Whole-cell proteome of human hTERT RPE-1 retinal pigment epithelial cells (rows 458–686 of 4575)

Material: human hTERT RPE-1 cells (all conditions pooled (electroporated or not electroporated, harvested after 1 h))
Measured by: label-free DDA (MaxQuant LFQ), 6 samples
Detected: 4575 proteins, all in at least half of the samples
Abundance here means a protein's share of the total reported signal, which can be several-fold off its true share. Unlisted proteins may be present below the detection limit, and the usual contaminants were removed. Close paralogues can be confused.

| rank | gene name | accession | name | amount (ppm) |
| --- | --- | --- | --- | --- |
| 458 | COTL1 | Q14019 | Coactosin-like protein | 400 |
| 459 | CS | O75390 | Citrate synthase, mitochondrial | 400 |
| 460 | COPB1 | P53618 | Coatomer subunit beta | 400 |
| 461 | MCM7 | P33993 | DNA replication licensing factor MCM7 | 400 |
| 462 | VAMP5 | O95183 | Vesicle-associated membrane protein 5 | 390 |
| 463 | GNAI2 | P04899 | Guanine nucleotide-binding protein G(i) subunit alpha-2 | 390 |
| 464 | CFL2 | Q9Y281 | Cofilin-2 | 390 |
| 465 | FH | P07954 | Fumarate hydratase, mitochondrial | 390 |
| 466 | SEC31A | O94979 | Protein transport protein Sec31A | 390 |
| 467 | RPS15 | P62841 | Small ribosomal subunit protein uS19 | 390 |
| 468 | ANP32E | Q9BTT0 | Acidic leucine-rich nuclear phosphoprotein 32 family member E | 390 |
| 469 | ATP2A2 | P16615 | Sarcoplasmic/endoplasmic reticulum calcium ATPase 2 | 390 |
| 470 | CNBP | P62633 | CCHC-type zinc finger nucleic acid binding protein | 380 |
| 471 | RPS23 | P62266 | Small ribosomal subunit protein uS12 | 380 |
| 472 | ARHGAP1 | Q07960 | Rho GTPase-activating protein 1 | 380 |
| 473 | VPS35 | Q96QK1 | Vacuolar protein sorting-associated protein 35 | 380 |
| 474 | DHX15 | O43143 | ATP-dependent RNA helicase DHX15 | 380 |
| 475 | LRPPRC | P42704 | Leucine-rich PPR motif-containing protein, mitochondrial | 380 |
| 476 | PSMA5 | P28066 | Proteasome subunit alpha type-5 | 380 |
| 477 | FKBP9 | O95302 | Peptidyl-prolyl cis-trans isomerase FKBP9 | 380 |
| 478 | RUVBL1 | Q9Y265 | RuvB-like 1 | 380 |
| 479 | MAP4 | P27816 | Microtubule-associated protein 4 | 380 |
| 480 | LTA4H | P09960 | Leukotriene A-4 hydrolase | 380 |
| 481 | TOMM70 | O94826 | Mitochondrial import receptor subunit TOM70 | 380 |
| 482 | PFKP | Q01813 | ATP-dependent 6-phosphofructokinase, platelet type | 370 |
| 483 | FLNB | O75369 | Filamin-B | 370 |
| 484 | RTCB | Q9Y3I0 | RNA-splicing ligase RtcB homolog | 370 |
| 485 | PDCD6IP | Q8WUM4 | Programmed cell death 6-interacting protein | 370 |
| 486 | RPS15A | I3L246 | 40S ribosomal protein S15a | 370 |
| 487 | COPA | P53621 | Coatomer subunit alpha | 370 |
| 488 | ACO1 | P21399 | Cytoplasmic aconitate hydratase | 370 |
| 489 | CROCC | Q5TZA2 | Rootletin | 370 |
| 490 | RBM25 | P49756 | RNA-binding protein 25 | 370 |
| 491 | PCMT1 | P22061 | Protein-L-isoaspartate(D-aspartate) O-methyltransferase | 370 |
| 492 | HNRNPR | O43390 | Heterogeneous nuclear ribonucleoprotein R | 360 |
| 493 | PFAS | O15067 | Phosphoribosylformylglycinamidine synthase | 360 |
| 494 | EIF2S2 | P20042 | Eukaryotic translation initiation factor 2 subunit 2 | 360 |
| 495 | ATP1A1 | P05023 | Sodium/potassium-transporting ATPase subunit alpha-1 | 360 |
| 496 | RPL13 | P26373 | Large ribosomal subunit protein eL13 | 360 |
| 497 | EPRS1 | P07814 | Bifunctional glutamate/proline--tRNA ligase | 360 |
| 498 | DPYSL3 | Q14195 | Dihydropyrimidinase-related protein 3 | 360 |
| 499 | STOML2 | Q9UJZ1 | Stomatin-like protein 2, mitochondrial | 360 |
| 500 | PSMB3 | P49720 | Proteasome subunit beta type-3 | 360 |
| 501 | CAPZA1 | P52907 | F-actin-capping protein subunit alpha-1 | 360 |
| 502 | PPA1 | Q15181 | Inorganic pyrophosphatase | 360 |
| 503 | HNRNPA3 | P51991 | Heterogeneous nuclear ribonucleoprotein A3 | 360 |
| 504 | PTMA | P06454 | Prothymosin alpha | 360 |
| 505 | PSMD1 | Q99460 | 26S proteasome non-ATPase regulatory subunit 1 | 360 |
| 506 | TARS1 | P26639 | Threonine--tRNA ligase 1, cytoplasmic | 350 |
| 507 | H3-3A | P84243 | Histone H3.3 | 350 |
| 508 | TXNRD1 | Q16881 | Thioredoxin reductase 1, cytoplasmic | 350 |
| 509 | PSIP1 | O75475 | PC4 and SFRS1-interacting protein | 350 |
| 510 | CBX3 | Q13185 | Chromobox protein homolog 3 | 350 |
| 511 | ATL3 | Q6DD88 | Atlastin-3 | 350 |
| 512 | PSMA6 | P60900 | Proteasome subunit alpha type-6 | 350 |
| 513 | ARPC2 | O15144 | Actin-related protein 2/3 complex subunit 2 | 350 |
| 514 | B2M | P61769 | Beta-2-microglobulin | 350 |
| 515 | PFDN5 | Q99471 | Prefoldin subunit 5 | 350 |
| 516 | GNB1 | P62873 | Guanine nucleotide-binding protein G(I)/G(S)/G(T) subunit beta-1 | 340 |
| 517 | U2AF2 | P26368 | Splicing factor U2AF 65 kDa subunit | 340 |
| 518 | HNRNPL | P14866 | Heterogeneous nuclear ribonucleoprotein L | 340 |
| 519 | PPP1R14B | Q96C90 | Protein phosphatase 1 regulatory subunit 14B | 340 |
| 520 | DCTN2 | Q13561 | Dynactin subunit 2 | 340 |
| 521 | MDH1 | P40925 | Malate dehydrogenase, cytoplasmic | 340 |
| 522 | AK1 | P00568 | Adenylate kinase isoenzyme 1 | 340 |
| 523 | RAB7A | P51149 | Ras-related protein Rab-7a | 340 |
| 524 | RPA3 | P35244 | Replication protein A 14 kDa subunit | 340 |
| 525 | PDLIM1 | O00151 | PDZ and LIM domain protein 1 | 330 |
| 526 | RPL24 | P83731 | Large ribosomal subunit protein eL24 | 330 |
| 527 | APMAP | Q9HDC9 | Adipocyte plasma membrane-associated protein | 330 |
| 528 | RAB1B/RAB1C | Q9H0U4 | Ras-related protein Rab-1B | 330 |
| 529 | RAP1B/RAP1BL | P61224 | Ras-related protein Rap-1b | 330 |
| 530 | SLC25A6 | P12236 | ADP/ATP translocase 3 | 330 |
| 531 | ATP5IF1 | Q9UII2 | ATPase inhibitor, mitochondrial | 330 |
| 532 | TARDBP | Q13148 | TAR DNA-binding protein 43 | 330 |
| 533 | EIF2S1 | P05198 | Eukaryotic translation initiation factor 2 subunit 1 | 330 |
| 534 | NCKAP1 | Q9Y2A7 | Nck-associated protein 1 | 330 |
| 535 | CSTB | P04080 | Cystatin-B | 330 |
| 536 | PSMC2 | P35998 | 26S proteasome regulatory subunit 7 | 320 |
| 537 | ZYX | Q15942 | Zyxin | 320 |
| 538 | USP5 | P45974 | Ubiquitin carboxyl-terminal hydrolase 5 | 320 |
| 539 | PDGFRB | P09619 | Platelet-derived growth factor receptor beta | 320 |
| 540 | RPL18A | Q02543 | Large ribosomal subunit protein eL20 | 320 |
| 541 | FKBP2 | P26885 | Peptidyl-prolyl cis-trans isomerase FKBP2 | 320 |
| 542 | CIRBP | Q14011 | Cold-inducible RNA-binding protein | 320 |
| 543 | LASP1 | Q14847 | LIM and SH3 domain protein 1 | 320 |
| 544 | OAT | P04181 | Ornithine aminotransferase, mitochondrial | 320 |
| 545 | RANBP1 | P43487 | Ran-specific GTPase-activating protein | 310 |
| 546 | ARPC1A | E9PF58 | Actin related protein 2/3 complex subunit 1A | 310 |
| 547 | ARPC4 | P59998 | Actin-related protein 2/3 complex subunit 4 | 310 |
| 548 | GPD2 | P43304 | Glycerol-3-phosphate dehydrogenase, mitochondrial | 310 |
| 549 | ANXA11 | P50995 | Annexin A11 | 310 |
| 550 | LARP1 | Q6PKG0 | La-related protein 1 | 310 |
| 551 | CTSB | P07858 | Cathepsin B | 310 |
| 552 | SLC1A5 | Q15758 | Neutral amino acid transporter B(0) | 310 |
| 553 | PRKCSH | P14314 | Glucosidase 2 subunit beta | 310 |
| 554 | ARPC5 | O15511 | Actin-related protein 2/3 complex subunit 5 | 310 |
| 555 | PSMD6 | Q15008 | 26S proteasome non-ATPase regulatory subunit 6 | 310 |
| 556 | CLIC4 | Q9Y696 | Chloride intracellular channel protein 4 | 310 |
| 557 | DYNLL1 | P63167 | Dynein light chain 1, cytoplasmic | 310 |
| 558 | TMPO | P42166 | Lamina-associated polypeptide 2, isoform alpha | 310 |
| 559 | SRSF2 | Q01130 | Serine/arginine-rich splicing factor 2 | 310 |
| 560 | PSME3 | P61289 | Proteasome activator complex subunit 3 | 310 |
| 561 | PSAP | P07602 | Prosaposin | 310 |
| 562 | UBAP2L | Q14157 | Ubiquitin-associated protein 2-like | 300 |
| 563 | ITGA2 | P17301 | Integrin alpha-2 | 300 |
| 564 | ELOC | Q15369 | Elongin-C | 300 |
| 565 | CSNK2A1/CSNK2A3 | P68400 | Casein kinase II subunit alpha | 300 |
| 566 | CLIP1 | P30622 | CAP-Gly domain-containing linker protein 1 | 300 |
| 567 | PCBD1 | P61457 | Pterin-4-alpha-carbinolamine dehydratase | 300 |
| 568 | TMOD3 | Q9NYL9 | Tropomodulin-3 | 300 |
| 569 | RAB6A | P20340 | Ras-related protein Rab-6A | 300 |
| 570 | FBL | P22087 | rRNA 2'-O-methyltransferase fibrillarin | 300 |
| 571 | SRSF4 | Q08170 | Serine/arginine-rich splicing factor 4 | 300 |
| 572 | HSBP1 | O75506 | Heat shock factor-binding protein 1 | 300 |
| 573 | RRBP1 | Q9P2E9 | Ribosome-binding protein 1 | 300 |
| 574 | RBBP4 | Q09028 | Histone-binding protein RBBP4 | 300 |
| 575 | PAPSS2 | O95340 | Bifunctional 3'-phosphoadenosine 5'-phosphosulfate synthase 2 | 300 |
| 576 | DYNC1I2 | Q13409 | Cytoplasmic dynein 1 intermediate chain 2 | 300 |
| 577 | EIF4B | P23588 | Eukaryotic translation initiation factor 4B | 290 |
| 578 | UPP1 | Q16831 | Uridine phosphorylase 1 | 290 |
| 579 | DBI | P07108 | Acyl-CoA-binding protein | 290 |
| 580 | SUMF2 | Q8NBJ7 | Inactive C-alpha-formylglycine-generating enzyme 2 | 290 |
| 581 | QARS1 | P47897 | Glutamine--tRNA ligase | 290 |
| 582 | IPO9 | Q96P70 | Importin-9 | 290 |
| 583 | COPB2 | P35606 | Coatomer subunit beta' | 290 |
| 584 | TPM1 | P09493 | Tropomyosin alpha-1 chain | 290 |
| 585 | CPSF6 | Q16630 | Cleavage and polyadenylation specificity factor subunit 6 | 290 |
| 586 | PSMA7 | O14818 | Proteasome subunit alpha type-7 | 290 |
| 587 | ALYREF | Q86V81 | THO complex subunit 4 | 290 |
| 588 | PRPF8 | Q6P2Q9 | Pre-mRNA-processing-splicing factor 8 | 280 |
| 589 | ATP5PD | O75947 | ATP synthase peripheral stalk subunit d, mitochondrial | 280 |
| 590 | PPP3R1 | P63098 | Calcineurin subunit B type 1 | 280 |
| 591 | CARHSP1 | Q9Y2V2 | Calcium-regulated heat-stable protein 1 | 280 |
| 592 | ANP32B | Q92688 | Acidic leucine-rich nuclear phosphoprotein 32 family member B | 280 |
| 593 | DNAJC9 | Q8WXX5 | DnaJ homolog subfamily C member 9 | 280 |
| 594 | MTHFD1 | P11586 | C-1-tetrahydrofolate synthase, cytoplasmic | 280 |
| 595 | SHMT2 | P34897 | Serine hydroxymethyltransferase, mitochondrial | 280 |
| 596 | COMT | P21964 | Catechol O-methyltransferase | 280 |
| 597 | G3BP2 | Q9UN86 | Ras GTPase-activating protein-binding protein 2 | 280 |
| 598 | HAT1 | O14929 | Histone acetyltransferase type B catalytic subunit | 280 |
| 599 | RCN1 | Q15293 | Reticulocalbin-1 | 280 |
| 600 | SLC3A2 | P08195 | Amino acid transporter heavy chain SLC3A2 | 280 |
| 601 | SURF4 | O15260 | Surfeit locus protein 4 | 280 |
| 602 | COX4I1 | P13073 | Cytochrome c oxidase subunit 4 isoform 1, mitochondrial | 270 |
| 603 | LAMP1 | P11279 | Lysosome-associated membrane glycoprotein 1 | 270 |
| 604 | KHSRP | Q92945 | Far upstream element-binding protein 2 | 270 |
| 605 | XPNPEP1 | Q9NQW7 | Xaa-Pro aminopeptidase 1 | 270 |
| 606 | KDELR2/KDELR1 | P33947 | ER lumen protein-retaining receptor 2 | 270 |
| 607 | RAB11B | Q15907 | Ras-related protein Rab-11B | 270 |
| 608 | PTPA | Q15257 | Serine/threonine-protein phosphatase 2A activator | 270 |
| 609 | CD151 | P48509 | CD151 antigen | 270 |
| 610 | RBMX | P38159 | RNA-binding motif protein, X chromosome | 270 |
| 611 | ATP6V1A | P38606 | V-type proton ATPase catalytic subunit A | 270 |
| 612 | UBE2K | P61086 | Ubiquitin-conjugating enzyme E2 K | 270 |
| 613 | FDPS | P14324 | Farnesyl pyrophosphate synthase | 270 |
| 614 | RPL30 | P62888 | Large ribosomal subunit protein eL30 | 260 |
| 615 | GLO1 | Q04760 | Lactoylglutathione lyase | 260 |
| 616 | TMEM43 | Q9BTV4 | Transmembrane protein 43 | 260 |
| 617 | MCM3 | P25205 | DNA replication licensing factor MCM3 | 260 |
| 618 | VARS1 | P26640 | Valine--tRNA ligase | 260 |
| 619 | RAC1/RAC3/RAC2 | P63000 | Ras-related C3 botulinum toxin substrate 1 | 260 |
| 620 | SEPTIN9 | Q9UHD8 | Septin-9 | 260 |
| 621 | NUDC | Q9Y266 | Nuclear migration protein nudC | 260 |
| 622 | USP14 | P54578 | Ubiquitin carboxyl-terminal hydrolase 14 | 260 |
| 623 | PDLIM7 | Q9NR12 | PDZ and LIM domain protein 7 | 260 |
| 624 | HEXB | P07686 | Beta-hexosaminidase subunit beta | 260 |
| 625 | RPP30 | P78346 | Ribonuclease P protein subunit p30 | 260 |
| 626 | TPR | P12270 | Nucleoprotein TPR | 260 |
| 627 | CLTA | P09496 | Clathrin light chain A | 260 |
| 628 | LMAN1 | P49257 | Protein ERGIC-53 | 260 |
| 629 | PHB2 | Q99623 | Prohibitin-2 | 260 |
| 630 | MTPN | P58546 | Myotrophin | 260 |
| 631 | ARF5 | P84085 | ADP-ribosylation factor 5 | 260 |
| 632 | ACAT2 | Q9BWD1 | Acetyl-CoA acetyltransferase, cytosolic | 250 |
| 633 | CAD | P27708 | Multifunctional protein CAD | 250 |
| 634 | ACTR2 | P61160 | Actin-related protein 2 | 250 |
| 635 | DDOST | P39656 | Dolichyl-diphosphooligosaccharide--protein glycosyltransferase 48 kDa subunit | 250 |
| 636 | KTN1 | Q86UP2 | Kinectin | 250 |
| 637 | NUP62 | P37198 | Nuclear pore glycoprotein p62 | 250 |
| 638 | P3H1 | Q32P28 | Prolyl 3-hydroxylase 1 | 250 |
| 639 | SRP9 | P49458 | Signal recognition particle 9 kDa protein | 250 |
| 640 | FAH | P16930 | Fumarylacetoacetase | 250 |
| 641 | NOLC1 | Q14978 | Nucleolar and coiled-body phosphoprotein 1 | 250 |
| 642 | PSAT1 | Q9Y617 | Phosphoserine aminotransferase | 250 |
| 643 | TNPO1 | Q92973 | Transportin-1 | 250 |
| 644 | SNRNP200 | O75643 | U5 small nuclear ribonucleoprotein 200 kDa helicase | 250 |
| 645 | HSD17B10 | Q99714 | 3-hydroxyacyl-CoA dehydrogenase type-2 | 250 |
| 646 | UAP1 | Q16222 | UDP-N-acetylhexosamine pyrophosphorylase | 250 |
| 647 | IGF2BP3 | O00425 | Insulin-like growth factor 2 mRNA-binding protein 3 | 250 |
| 648 | KARS1 | Q15046 | Lysine--tRNA ligase | 240 |
| 649 | GDI1 | P31150 | Rab GDP dissociation inhibitor alpha | 240 |
| 650 | EIF4G1 | Q04637 | Eukaryotic translation initiation factor 4 gamma 1 | 240 |
| 651 | PRMT5 | O14744 | Protein arginine N-methyltransferase 5 | 240 |
| 652 | UGP2 | Q16851 | UTP--glucose-1-phosphate uridylyltransferase | 240 |
| 653 | ACOT7 | O00154 | Cytosolic acyl coenzyme A thioester hydrolase | 240 |
| 654 | UBE2M | P61081 | NEDD8-conjugating enzyme Ubc12 | 240 |
| 655 | KPNA3 | O00505 | Importin subunit alpha-4 | 240 |
| 656 | FUS | P35637 | RNA-binding protein FUS | 240 |
| 657 | HDGF | P51858 | Hepatoma-derived growth factor | 240 |
| 658 | RAD23B | P54727 | UV excision repair protein RAD23 homolog B | 240 |
| 659 | LMAN2 | Q12907 | Vesicular integral-membrane protein VIP36 | 240 |
| 660 | DNM2 | P50570 | Dynamin-2 | 240 |
| 661 | CCAR2 | Q8N163 | Cell cycle and apoptosis regulator protein 2 | 240 |
| 662 | BSG | P35613 | Basigin | 240 |
| 663 | CAVIN1 | Q6NZI2 | Caveolae-associated protein 1 | 240 |
| 664 | MKI67 | P46013 | Proliferation marker protein Ki-67 | 230 |
| 665 | SSRP1 | Q08945 | FACT complex subunit SSRP1 | 230 |
| 666 | FARSA | Q9Y285 | Phenylalanine--tRNA ligase alpha subunit | 230 |
| 667 | NEDD8 | Q15843 | Ubiquitin-like protein NEDD8 | 230 |
| 668 | PDLIM5 | Q96HC4 | PDZ and LIM domain protein 5 | 230 |
| 669 | RSU1 | Q15404 | Ras suppressor protein 1 | 230 |
| 670 | SRSF7 | Q16629 | Serine/arginine-rich splicing factor 7 | 230 |
| 671 | BCAP31 | P51572 | B-cell receptor-associated protein 31 | 230 |
| 672 | SUB1 | P53999 | Activated RNA polymerase II transcriptional coactivator p15 | 230 |
| 673 | TMED10 | P49755 | Transmembrane emp24 domain-containing protein 10 | 230 |
| 674 | CALD1 | Q05682 | Caldesmon | 230 |
| 675 | POLE4 | Q9NR33 | DNA polymerase epsilon subunit 4 | 230 |
| 676 | DUT | P33316 | Deoxyuridine 5'-triphosphate nucleotidohydrolase, mitochondrial | 230 |
| 677 | SF3B1 | O75533 | Splicing factor 3B subunit 1 | 230 |
| 678 | SNRPD3 | P62318 | Small nuclear ribonucleoprotein Sm D3 | 230 |
| 679 | HPCAL1/HPCA | P37235 | Hippocalcin-like protein 1 | 230 |
| 680 | UBE2V1 | Q13404 | Ubiquitin-conjugating enzyme E2 variant 1 | 230 |
| 681 | RPL21 | P46778 | Large ribosomal subunit protein eL21 | 230 |
| 682 | SP100 | P23497 | Nuclear autoantigen Sp-100 | 230 |
| 683 | PAPSS1 | O43252 | Bifunctional 3'-phosphoadenosine 5'-phosphosulfate synthase 1 | 230 |
| 684 | SAP18 | O00422 | Histone deacetylase complex subunit SAP18 | 230 |
| 685 | DYNC2H1 | Q8NCM8 | Cytoplasmic dynein 2 heavy chain 1 | 230 |
| 686 | EPHA2 | P29317 | Ephrin type-A receptor 2 | 230 |